**Rice leaf proteins after 12 hours of 150 mM NaCl at the roots compared with untreated plants (rows 1–130 of 261)**

Hydroponically grown two-week-old rice plants were exposed to 150 mM NaCl in the root solution, and leaves were harvested after 12 h for comparison with untreated plants. Salt causes osmotic stress and, as sodium accumulates in the shoot, ionic stress. Abscisic acid (ABA) signalling through SnRK2 kinases (called SAPKs in rice) and PP2C phosphatases coordinates much of the leaf response.

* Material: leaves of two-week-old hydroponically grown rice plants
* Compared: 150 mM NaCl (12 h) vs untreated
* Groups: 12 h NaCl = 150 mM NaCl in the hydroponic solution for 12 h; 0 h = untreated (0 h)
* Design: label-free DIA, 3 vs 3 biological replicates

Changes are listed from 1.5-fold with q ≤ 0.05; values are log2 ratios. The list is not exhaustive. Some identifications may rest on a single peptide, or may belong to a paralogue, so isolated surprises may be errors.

Of 7421 proteins tested, 103 were higher and 158 lower in “12 h NaCl” than in “0 h”.

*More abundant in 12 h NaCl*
* Late embryogenesis abundant protein 14 (LEA14)  +4.7
* Water stress-inducible protein Rab21 (RAB21)  +3.9
* Os02g0583700 protein (Os02g0583700)  +3.0
* Os03g0589100 protein (Os03g0589100)  +2.9
* NAC domain-containing protein 2 (NAC002)  +2.9
* Uncharacterized protein (OsJ_32091)  +2.7
* Beta-amylase (Os03g0351300)  +2.6
* 17.9 kDa class I heat shock protein (HSP17.9A)  +2.5
* UspA domain-containing protein (OSJNBa0036C12.9)  +2.5
* Probable protein phosphatase 2C 30 (PP2C30)  +2.4
* Os05g0101400 protein (Os05g0101400)  +2.3
* Asparagine synthetase [glutamine-hydrolyzing] 1 (Os03g0291500)  +2.2
* Serine/threonine-protein kinase SAPK1 (SAPK1)  +2.2
* 1-aminocyclopropane-1-carboxylate oxidase 1 (ACO1)  +2.1
* Os07g0418700 protein (OJ1123_B01.110)  +2.1
* Zinc finger CCCH domain-containing protein 2 (Os01g0192000)  +2.1
* Xyloglucan endotransglucosylase/hydrolase (Os06g0697000)  +2.0
* Hexosyltransferase (OJ1165_F02.103)  +2.0
* Embryo-specific protein (OSJNBa0091P11.33)  +1.9
* Gamma-lyase (Os10g0517500)  +1.9
* Aminotransferase ALD1 homolog (ALD1)  +1.9
* Cysteine-rich transmembrane CYSTM domain-containing protein (OsJ_26407)  +1.8
* Os01g0314800 protein (Os01g0314800)  +1.8
* Sugar transport protein MST6 (MST6)  +1.8
* UDP-glucose 4-epimerase 1 (UGE-1)  +1.8
* Protein MOTHER of FT and TFL1 homolog 1 (MFT1)  +1.7
* TLDc domain-containing protein (OsJ_35287)  +1.7
* 4-coumarate--CoA ligase (Os04g0683700)  +1.7
* Os02g0258800 protein (Os02g0258800)  +1.6
* Os09g0484900 protein (Os09g0484900)  +1.6
* Late embryogenesis abundant protein 19 (LEA19)  +1.6
* Os06g0651200 protein (Os06g0651200)  +1.6
* Os04g0564700 protein (Os04g0564700)  +1.5
* Polygalacturonase inhibitor 1 (FOR1)  +1.5
* Isocitrate lyase (ICL)  +1.4
* Cyclin-H1-1 (CYCH1-1)  +1.4
* Endo-1,3-beta-glucanase (Os01g0946700)  +1.4
* Malate synthase (MS)  +1.4
* OSJNBa0091C12.3 protein (Os04g0244800)  +1.4
* Os01g0788700 protein (Os01g0788700)  +1.3
* Uncharacterized protein (B1104G07.4-2)  +1.3
* ABA-responsive protein, putative, expressed (LOC_Os12g29400)  +1.3
* Os05g0550300 protein (Os05g0550300)  +1.3
* galactinol--sucrose galactosyltransferase (Os07g0209100)  +1.2
* Peroxidase 22.3 (POX22.3)  +1.2
* Dehydrin DHN1 (DHN1)  +1.2
* Xyloglucan endotransglucosylase/hydrolase (Os06g0696600)  +1.2
* Inositol-3-phosphate synthase 1 (RINO1)  +1.2
* Peroxidase (Os04g0688300)  +1.2
* Expansin-like A2 (EXLA2)  +1.2
* Polyamine oxidase 3 (PAO3)  +1.2
* 'putative beta-1,3-glucanase (Os05g0375400)  +1.2
* Os07g0418600 protein (OJ1123_B01.104)  +1.1
* Peroxidase (OJ1167_G06.124)  +1.1
* Galactinol--sucrose galactosyltransferase (RFS)  +1.1
* Os07g0581000 protein (Os07g0581000)  +1.1
* chitinase (OsJ_02893)  +1.1
* NAC domain-containing protein (OsJ_35058)  +1.1
* Os06g0106800 protein (Os06g0106800)  +1.0
* Chitinase (Os05g0247100)  +1.0
* Protein-serine/threonine kinase (Os07g0637300)  +1.0
* Os05g0468800 protein (Os05g0468800)  +1.0

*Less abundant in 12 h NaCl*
* Cellulose synthase A catalytic subunit 4 [UDP-forming] (CESA4)  -3.5
* Os03g0356652 protein (Os03g0356652)  -3.4
* Os02g0673301 protein (Os02g0673301)  -3.2
* Os02g0816300 protein (Os02g0816300)  -2.8
* Peroxidase (P0264G11.1-2)  -2.4
* RAB6-interacting golgin (Os04g0408600)  -2.4
* Probable cellulose synthase A catalytic subunit 3 [UDP-forming] (CESA3/CESA5)  -2.3
* OSJNBb0059K02.14 protein (OSJNBb0059K02.14)  -2.1
* Os09g0460500 protein (Os09g0460500)  -2.1
* Protochlorophyllide reductase A, chloroplastic (PORA)  -2.1
* NAD-dependent epimerase/dehydratase domain-containing protein (OsJ_27480)  -2.0
* Os03g0126300 protein (Os03g0126300)  -2.0
* Serine/threonine-protein phosphatase (OJ1202_E07.27)  -2.0
* GDSL-like lipase/hydrolase (Os05g0518300)  -2.0
* Os01g0375000 protein (Os01g0375000)  -1.9
* Probable cellulose synthase A catalytic subunit 1 [UDP-forming] (CESA1)  -1.9
* Beta-galactosidase 5 (Os03g0165400)  -1.9
* Phosphate transporter (Os02g0593500)  -1.9
* Fatty acyl-CoA reductase (Os04g0354600)  -1.9
* Os02g0326200 protein (Os02g0326200)  -1.8
* Os07g0625800 protein (OJ1339_F05.116)  -1.8
* Probable cellulose synthase A catalytic subunit 8 [UDP-forming] (CESA8)  -1.8
* CRM-domain containing factor CFM3, chloroplastic/mitochondrial (CFM3)  -1.8
* Os05g0173500 protein (Os05g0173500)  -1.7
* OSJNBa0059H15.4 protein (OSJNBa0059H15.4)  -1.7
* Endoglucanase 10 (GLU2)  -1.7
* Os11g0227200 protein (Os11g0227200)  -1.7
* OSJNBa0088H09.10 protein (OsJ_16689)  -1.7
* Os01g0936800 protein (Os01g0936800)  -1.7
* Leucine-rich repeat-like protein (OJ1792_D02.5-1)  -1.7
* Phenylalanine ammonia-lyase (Os04g0518100)  -1.6
* Os05g0391200 protein (Os05g0391200)  -1.6
* Uncharacterized protein (OsJ_23362)  -1.6
* Os04g0636700 protein (Os04g0636700)  -1.6
* Os10g0563400 protein (Os10g0563400)  -1.5
* Homeobox protein knotted-1-like 11 (HOS59)  -1.5
* RRM domain-containing protein (OsJ_16815)  -1.5
* Cytochrome P450 93G1 (CYP93G1)  -1.5
* Os11g0147800 protein (Os11g0147800)  -1.5
* Long-chain-fatty-acid--CoA ligase (Os11g0558300)  -1.5
* Carbonic anhydrase (Os01g0640132)  -1.5
* Inorganic phosphate transporter 1-1 (PHT1-1)  -1.4
* cDNA clone:001-024-G08, full insert sequence (B7E560)  -1.4
* OSJNBa0006M15.14 protein (Os04g0455600)  -1.4
* Transposon protein, putative, CACTA, En/Spm sub-class (OsJ_12058)  -1.4
* tRNA (guanine(26)-N(2))-dimethyltransferase (OsJ_12865)  -1.4
* Os11g0586900 protein (Os11g0586900)  -1.4
* Methionine aminopeptidase (OsJ_08477)  -1.4
* Isocitrate dehydrogenase (Os05g0573200)  -1.4
* Os06g0601000 protein (Os06g0601000)  -1.4
* Os01g0158100 protein (Os01g0158100)  -1.4
* Os02g0817900 protein (Os02g0817900)  -1.4
* cDNA clone:001-032-H02, full insert sequence (B9F897)  -1.4
* DNA-directed RNA polymerase subunit (OsJ_36504)  -1.4
* Uncharacterized protein (P0040H05.31)  -1.4
* Os02g0631000 protein (Os02g0631000)  -1.3
* Double-stranded RNA-binding protein 1 (DRB1)  -1.3
* CLAVATA1 receptor kinase (Os02g0228300)  -1.3
* Homeobox-leucine zipper protein ROC6 (ROC6)  -1.3
* UMP kinase (Os01g0965400)  -1.3
* OJ991214_12.13 protein (OJ991214_12.13)  -1.3
* Serine/thronine protein kinase-like protein (Q84PD1)  -1.2
* Os01g0642200 protein (Os01g0642200)  -1.2

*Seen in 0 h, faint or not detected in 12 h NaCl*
* Shaggy-related protein kinase GSK2 (GSK2/GSK1)  3/3 replicates
* Adenylyl-sulfate kinase (OsJ_34536)  3/3 replicates
* Os01g0855000 protein (B1096A10.22-1)  3/3 replicates
* non-specific serine/threonine protein kinase (Os02g0236200)  3/3 replicates
* Transcription termination factor MTERF4, chloroplastic (Os05g0404000)  3/3 replicates

Proteins of the dehydration and ABA response increase, including LEA14, Rab21, the ABA-activated kinase SAPK1, a protein phosphatase 2C and the transcription factor NAC002. Several cellulose synthase catalytic subunits (CESA1, CESA3/5, CESA4, CESA8) decrease, consistent with reduced cell wall deposition as growth slows under salt.